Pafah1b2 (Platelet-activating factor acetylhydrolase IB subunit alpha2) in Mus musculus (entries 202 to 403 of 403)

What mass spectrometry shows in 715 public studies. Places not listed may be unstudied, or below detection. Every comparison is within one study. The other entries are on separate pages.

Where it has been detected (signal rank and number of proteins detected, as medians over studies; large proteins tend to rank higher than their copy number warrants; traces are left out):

- ileum; rank 1800 of 6100 (1 study)
- hepatocytes; rank 1500 of 3900 (3 studies, 220 to 4100)
- heart infarct border zone; rank 1300 of 2900 (1 study)
- posterior presomitic mesoderm; rank 2000 of 7400 (1 study)
- full-grown oocytes; rank 1300 of 3200 (2 studies, 1300 to 1400)
- tail tendon; rank 1100 of 2300 (1 study)
- microglia; rank 1800 of 5600 (10 studies, middle half 830 to 2400)
- LSK hematopoietic stem and progenitor cells; rank 930 of 1500 (1 study)
- Y1 cells; rank 1400 of 3400 (1 study)
- aorta; rank 1300 of 2800 (6 studies, 580 to 1700)
- bone marrow-derived dendritic cells; rank 1400 of 3200 (1 study)
- lymph node fibroblastic reticular cells; rank 1300 of 2800 (1 study)
- fibroblasts; rank 1900 of 6400 (2 studies, 1200 to 2700)
- KPK cells; rank 1500 of 3700 (1 study)
- lung fibroblasts; rank 2000 of 7100 (1 study)
- left atrium; rank 1800 of 5300 (2 studies, 1300 to 2200)
- heart left ventricle; rank 1400 of 3500 (4 studies, 1100 to 3300)
- synovial fluid cells; rank 1400 of 3100 (1 study)
- lung tumor; rank 1700 of 5000 (2 studies, 1300 to 2100)
- cerebrospinal fluid; rank 1100 of 2000 (2 studies, 1100 to 1200)
- spinal cord macrophages; rank 2300 of 8400 (1 study)
- spermatogonia; rank 2000 of 5900 (2 studies, 1300 to 2600)
- spleen B cells; rank 2000 of 5900 (2 studies, 1300 to 2700)
- bone marrow pro/pre-B cells; rank 1700 of 4200 (1 study)
- kidney abscess (Mus musculus with Staphylococcus aureus); rank 1200 of 2100 (1 study)
- lung neutrophils; rank 1700 of 4000 (2 studies, 1500 to 1900)
- NCU10K cells; rank 1600 of 3600 (1 study)
- immortalized macrophages; rank 1900 of 4900 (1 study)
- preosteoclasts; rank 2000 of 5600 (1 study)
- urine; rank 1200 of 2000 (1 study)
- preCFU-E bone marrow progenitors; rank 1800 of 4400 (1 study)
- metaphase II oocytes; rank 1100 of 1600 (1 study)
- prefrontal cortex; rank 2100 of 5600 (4 studies, 1700 to 2400)
- pulmonary artery smooth muscle cells; rank 1300 of 2200 (1 study)
- glomerular endothelial cells; rank 1800 of 4000 (1 study)
- splenic CD4+ T cells; rank 1200 of 1700 (1 study)
- spinal cord neural stem cells; rank 2100 of 5400 (1 study)
- kidney cortex; rank 1200 of 1700 (1 study)
- colon absorptive progenitor cells; rank 1100 of 1600 (1 study)
- Pfa1 embryonic fibroblasts; rank 1500 of 2800 (1 study)
- sperm; rank 1900 of 4600 (2 studies, 1800 to 2100)
- reticulocytes; rank 1500 of 2700 (1 study)
- sublingual gland; rank 1800 of 3900 (1 study)
- mesangial cells; rank 1700 of 3500 (1 study)
- RAW264.7 cells (Mus musculus with Streptococcus suis); rank 1500 of 2800 (1 study)
- 1-cell embryo; rank 1500 of 2500 (1 study)
- 2-cell embryo; rank 1400 of 2200 (1 study)
- tendon; rank 1800 of 3600 (1 study)
- gastruloids; rank 2100 of 5000 (1 study)
- submandibular gland; rank 1800 of 3900 (1 study)
- lung tumor-derived cells; rank 1300 of 2000 (1 study)
- bone marrow monocytes; rank 1900 of 4100 (1 study)
- MPC3 cells; rank 1500 of 2500 (1 study)
- activated splenocytes; rank 2100 of 5000 (1 study)
- prostate; rank 1700 of 3100 (2 studies, 1400 to 1900)
- naive CD4+ T cells; rank 1700 of 3100 (1 study)
- Th17 cells; rank 2100 of 4600 (2 studies, 900 to 3300)
- kidney tubules; rank 2400 of 6100 (2 studies, 2400 to 2500)
- B16 cells; rank 2300 of 5600 (1 study)
- embryo; rank 2300 of 5400 (2 studies, 1300 to 3400)
- MEF cells; rank 2300 of 5100 (1 study)
- alveolar type 2 cells; rank 2000 of 3700 (1 study)
- KP-1 cells; rank 1900 of 3600 (1 study)
- embryonic stem cells; rank 2300 of 5100 (16 studies, middle half 1600 to 3100)
- lens fiber cells; rank 1600 of 2300 (1 study)
- lineage-negative bone marrow cells; rank 2100 of 4000 (1 study)
- cardiomyocytes; rank 2100 of 3900 (2 studies, 860 to 3300)
- glomeruli; rank 3300 of 9700 (1 study)
- MutuDC cells; rank 2900 of 6400 (1 study)
- hippocampal graft (Homo sapiens with Mus musculus); rank 3200 of 7600 (1 study)
- forebrain; rank 2500 of 4700 (2 studies, 310 to 4700)
- Th2 cells; rank 3100 of 7200 (2 studies, 2100 to 4100)
- colon (Mus musculus with Citrobacter rodentium); rank 2500 of 4700 (1 study)
- B cells; rank 3100 of 6800 (2 studies, 2100 to 4000)
- pancreatic cancer organoids; rank 2700 of 5100 (1 study)
- ventral tegmental area; rank 2200 of 3200 (1 study)
- E0771 cells; rank 3000 of 6000 (1 study)
- intestinal epithelial cells; rank 3300 of 7300 (1 study)
- LLC cells; rank 2900 of 5500 (1 study)
- colon epithelial cells; rank 3000 of 5800 (4 studies, 1200 to 4300)
- lymph node T cells; rank 3300 of 7000 (1 study)
- paw skin; rank 3300 of 6900 (2 studies, 2900 to 3800)
- adipose tissue; rank 3300 of 6500 (1 study)
- T-cell blasts; rank 2700 of 4100 (1 study)
- B16-F10 cells; rank 3700 of 7400 (1 study)
- small intestine epithelium; rank 2800 of 4200 (2 studies, 2500 to 3200)
- spinal cord stem cell cultures; rank 3100 of 4900 (1 study)
- tenocytes; rank 3600 of 6200 (1 study)
- gastric epithelial cells; rank 3000 of 4400 (1 study)
- thoracic aorta; rank 4000 of 7900 (1 study)
- NSC-34 cells; rank 3900 of 6300 (1 study)
- CGR8 cells; rank 4100 of 6000 (1 study)
- cortical astrocytes; rank 4400 of 6500 (1 study)
- diaphragm; rank 4200 of 6100 (1 study)
- bone marrow inflammatory monocytes; rank 4500 of 6700 (1 study)

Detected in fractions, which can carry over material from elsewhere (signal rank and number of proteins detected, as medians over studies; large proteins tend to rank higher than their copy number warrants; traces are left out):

- hippocampus, cytosol; rank 160 of 7800 (1 study)
- cerebral cortex, cytosol; rank 170 of 8200 (1 study)
- cortical neuron neurites, neurites; rank 170 of 4500 (1 study)
- dental epithelium, nucleus; rank 140 of 2000 (1 study)
- cortical neuron soma, soma; rank 250 of 5800 (1 study)
- mesothelial cells, cytosol; rank 220 of 4200 (1 study)
- bone marrow neutrophils, neutrophil extracellular traps (Mus musculus with SFTS virus); rank 230 of 4200 (1 study)
- cortical neurons, membranes; rank 180 of 1900 (1 study)
- cerebral cortex, synaptosomes; rank 380 of 8100 (1 study)
- C2C12 cells, cytoplasm; rank 370 of 6900 (1 study)
- hippocampus, soluble fraction; rank 170 of 1500 (1 study)
- bone marrow neutrophils, neutrophil extracellular traps; rank 360 of 4600 (1 study)
- small intestinal epithelial cells, cytosol; rank 380 of 4900 (1 study)
- brain and spinal cord, myelin; rank 420 of 4400 (1 study)
- cortical cultures, culture medium (Mus musculus with Human alphaherpesvirus 1); rank 400 of 2600 (1 study)
- embryonic fibroblasts, cytoplasm; rank 360 of 2000 (1 study)
- Neuro-2a cells, soluble fraction; rank 310 of 1300 (1 study)
- cortical cultures, culture medium; rank 450 of 2500 (1 study)
- bone marrow, cytoplasm; rank 770 of 7300 (1 study)
- brain, extracellular vesicles; rank 560 of 3700 (1 study)
- hippocampus, synaptosomes; rank 660 of 5000 (3 studies, 480 to 660)
- hippocampus, P2 membrane fraction; rank 500 of 2900 (1 study)
- frontal cortex, synaptosomes; rank 520 of 3000 (1 study)
- lung, nuclear extract; rank 850 of 7400 (1 study)
- striatum, synaptosomes; rank 900 of 7800 (1 study)
- kidney, nuclear extract; rank 900 of 7200 (1 study)
- gonadal white adipocytes, culture medium; rank 930 of 6900 (1 study)
- iKras PDAC cells, OOPS organic phase; rank 620 of 2800 (1 study)
- retina photoreceptor segments, photoreceptor segments; rank 650 of 3000 (1 study)
- retina, membranes; rank 790 of 4200 (1 study)
- retina outer nuclear layer, outer nuclear layer; rank 700 of 3200 (1 study)
- brain, synaptoneurosomes; rank 810 of 4300 (1 study)
- synaptosomes; rank 710 of 3000 (1 study)
- pancreatic cancer cells, culture medium; rank 690 of 2800 (1 study)
- hepatic stellate cells, cytosol; rank 740 of 3100 (1 study)
- brain, mitochondria; rank 650 of 2400 (3 studies, 530 to 830)
- cancer-associated fibroblasts, culture medium; rank 840 of 3400 (1 study)
- brain endothelial cells, extracellular vesicles; rank 1200 of 4900 (1 study)
- inferior colliculus, synaptosome-enriched P2 fraction; rank 1200 of 4700 (1 study)
- liver, nuclear extract; rank 1800 of 6500 (1 study)
- mesothelial cells, membranes; rank 1800 of 6000 (1 study)

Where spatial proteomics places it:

- cytosol; E14TG2a cells
- cytoplasm; liver

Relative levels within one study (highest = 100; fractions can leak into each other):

- thymus 100, lung 97, spleen 91
- brain 100, kidney 35, liver 25
- brain 100, subcutaneous white adipose tissue 48, gonadal adipose tissue 46, small intestine 36, down to stomach 15
- dorsal spinal cord 100, sciatic nerve 55, dorsal root ganglion 36, paw skin 6
- fractions of neural stem cells: cytosol 100, whole 48, nucleus 5
- somites 100, anterior presomitic mesoderm 78, posterior presomitic mesoderm 36
- fractions of 4T1 cells: large extracellular vesicles 100, blebbisomes 89, 2800 g pellet 65, small extracellular vesicles 53, down to motile vesicles 46

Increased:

- trametinib plus nintedanib (3 days) vs untreated — secreted proteins in concentrated culture supernatant of mouse 9091 pancreatic cancer cells — 2.7x (n=3)
- H. pylori gavage (4 weeks) vs water gavage — serum of mice — 22x (n=6)
- day 3 vs day 0 of reprogramming, CYLD-deficient — mouse embryonic fibroblasts and early iPSC colonies during reprogramming with Yamanaka factors — 1.5x (n=3)
- 96 h vs 0 h — mouse embryonic stem cell-derived gastruloids — 2.4x (n=3)
- 120 h vs 0 h — mouse embryonic stem cell-derived gastruloids — 3.4x (n=3)
- NPLC0393 vs no NPLC0393, both with CCl4 — liver of male C57BL/6 mice — 1.4x (n=3)
- Neisseria OMVs (50 µg/mL, 24 h) vs PBS — mouse macrophages in culture — 1.8x (n=3)
- IgE and IL-4 vs untreated — cultured primary mouse mast cells — 1.7x (n=4)
- IgE and IL-33 vs untreated — cultured primary mouse mast cells — 1.5x (n=4)
- IL-4 and IL-33 vs untreated — cultured primary mouse mast cells — 2.1x (n=4)
- IgE, IL-4 and IL-33 vs untreated — cultured primary mouse mast cells — 2.1x (n=4)
- 4F mini-oocytes (day 21) vs in vivo fully grown oocytes — oocyte-like cells (mini-oocytes) induced in culture from mouse embryonic stem cells vs fully grown oocytes collected from ovaries of mice — 2.9x (n=3)
- 8F mini-oocytes (day 21) vs in vivo fully grown oocytes — oocyte-like cells (mini-oocytes) induced in culture from mouse embryonic stem cells vs fully grown oocytes collected from ovaries of mice — 2.3x (n=3)
- BB94 vs DMSO — conditioned medium of cultured pancreatic cancer cells derived from KPCP mouse tumors — 1.6x (n=3)
- smooth muscle-specific LRP1 knockout vs wild type — superior mesenteric artery of 14-week-old mice — 3x (n=4)

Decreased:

- activated vs naive — primary B cells from mouse lymph nodes — 1.7x (n=3)
- anti-CD40 + IL-4 (40 h) vs naive — B cells purified from lymph nodes of adult C57BL/6 mice — 2.1x (n=3)
- anti-IgM + anti-CD40 (40 h) vs naive — B cells purified from lymph nodes of adult C57BL/6 mice — 1.5x (n=3)
- anti-IgM + anti-CD40 + IL-4 (40 h) vs naive — B cells purified from lymph nodes of adult C57BL/6 mice — 2x (n=3)
- anti-IgM + IL-4 (40 h) vs naive — B cells purified from lymph nodes of adult C57BL/6 mice — 2.6x (n=3)
- blastocyst vs full-grown oocyte — blastocysts from C57BL/6J female x PWK/PhJ male mice, cultured in vitro from 8-cell embryos vs full-grown oocytes of C57BL/6J female mice — 2.5x (n=2)
- Beng50 vs untreated, wild-type cells — cultured mouse cells with wild-type ZNG1 — 1.5x (n=4)
- CYLD-deficient vs wild-type, day 3 of reprogramming — mouse embryonic fibroblasts and early iPSC colonies during reprogramming with Yamanaka factors — 1.8x (n=3)
- CYLD-deficient vs wild-type, day 4 of reprogramming — mouse embryonic fibroblasts and early iPSC colonies during reprogramming with Yamanaka factors — 2.2x (n=3)
- osmotic stress (sucrose 450 mosm/L, 24 h) vs control medium, both Bpgm knockdown — mouse embryonic fibroblast (MEF) cells — 1.5x (n=5)
- valinomycin with oleic acid vs valinomycin alone — mouse NIH-3T3 fibroblasts — 1.6x (n=3)
- 24 h 2D culture of primary hepatocytes vs whole liver — primary hepatocytes isolated from liver of adult male C57BL/6NTac mice and 2D-cultured vs liver of adult male C57BL/6NTac mice — 2.3x (n=8)
- LPS vs untreated, in ROSA control knockout cells — RAW264.7-Dox-Cas9 mouse macrophage cells with Cas9 induced by doxycycline — 1.5x (n=3)
- early diplotene vs late pachytene spermatocytes — sorted male germ cells from mouse testis — 2.3x (n=3)

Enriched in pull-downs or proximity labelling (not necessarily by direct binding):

- 10 µM sterculic acid vs vehicle, no LPS — streptavidin pull-downs of biotin-tetrazine clicked proteins from mouse DC2.4 dendritic cells — 2.4x (n=3)
- 10 µM sterculic acid vs vehicle, both after 100 ng/mL LPS for 24 h — streptavidin pull-downs of biotin-tetrazine clicked proteins from mouse DC2.4 dendritic cells — 2.8x (n=3)
- TMEM192-3xHA anti-HA LysoIP vs untagged background, cells without human APOE — anti-HA lysosome immunoprecipitates from mouse Neuro-2a neuroblastoma cells — 52x (n=3)

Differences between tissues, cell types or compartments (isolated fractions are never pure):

- MoVes vs large EVs — extracellular vesicles from mouse 4T1 breast cancer cells — 2.5x lower (n=3)
- brain capillary fraction vs whole brain lysate — Mus musculus — 7.3x lower (n=4)
- isolated brain endothelial cells vs full brain tissue — Mus musculus — 3.7x lower (n=4)
- GFP-positive interneurons vs GFP-negative cells, both sham — Mus musculus — 3.9x higher (n=6)
- dorsal spinal cord vs dorsal root ganglia — Mus musculus — 2.8x higher (n=6)
- BFP-positive vs reporter-negative cells — FACS-sorted cells from mouse embryonic stem cell-derived gastruloids — 2.8x lower (n=3)
- kidney vs brain — Mus musculus — 2.9x lower (n=2)
- kidney vs liver, ZT4 — Mus musculus nuclear extract — 2.7x higher (n=3)
- kidney vs liver, ZT7 — Mus musculus nuclear extract — 1.7x higher (n=3)
- liver vs brain — Mus musculus — 4x lower (n=2)
- lung vs liver, ZT7 — Mus musculus nuclear extract — 4.2x higher (n=3)
- nucleus vs whole cell input — mouse neural stem cells — 9.3x lower (n=4)
- nucleus vs cytosol — mouse neural stem cells — 19x lower (n=4)
- pDC vs cDC2 — Mus musculus — 5.5x higher (n=4)
- epithelial cell-enriched fraction vs whole jejunum tissue — Mus musculus — 2x lower (n=9)

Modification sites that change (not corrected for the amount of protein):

- S2 phosphorylation (Q61206): ruxolitinib and EPO vs EPO alone, wild-type JAK2 — mouse Ba/F3 pro-B cells expressing JAK2 — 2.1x higher (n=4)
- S2 phosphorylation (Q61206): cisplatin (5 µM, 4 h) vs untreated — mouse embryonic stem cells grown in SILAC medium — 1.7x higher (n=6)
- S2 phosphorylation (Q61206): etoposide (0.5 µM, 4 h) vs untreated — mouse embryonic stem cells grown in SILAC medium — 6.5x higher (n=2)
- S2 phosphorylation (Q61206): 15 Gy irradiation vs no irradiation, PARPi-naive tumours — BRCA1-deficient KB1P mammary tumours of mice — 4.9x higher (n=12)
- S2 phosphorylation (Q61206): 15 Gy irradiation vs no irradiation, PARPi-resistant tumours — BRCA1-deficient KB1P mammary tumours of mice — 8.6x higher (n=12)
- S2 phosphorylation (Q61206): p38a deletion (4-hydroxytamoxifen) vs ethanol vehicle — mouse mammary tumour cells with a conditional p38a (Mapk14) allele, SILAC-labelled cultures, phosphopeptide-enriched — 2.1x higher (n=7)
- S64 phosphorylation (Q61206): chronic insulin vs untreated, both insulin-stimulated — mouse 3T3-L1 adipocytes differentiated in culture — 1.8x higher (n=4)
- T220 phosphorylation (Q61206): chronic insulin vs untreated, both insulin-stimulated — mouse 3T3-L1 adipocytes differentiated in culture — 2.1x higher (n=4)
- T220 phosphorylation (Q61206): dexamethasone vs untreated, both insulin-stimulated — mouse 3T3-L1 adipocytes differentiated in culture — 2x higher (n=4)
- T220 phosphorylation (Q61206): dexamethasone vs untreated, both unstimulated — mouse 3T3-L1 adipocytes differentiated in culture — 2x higher (n=4)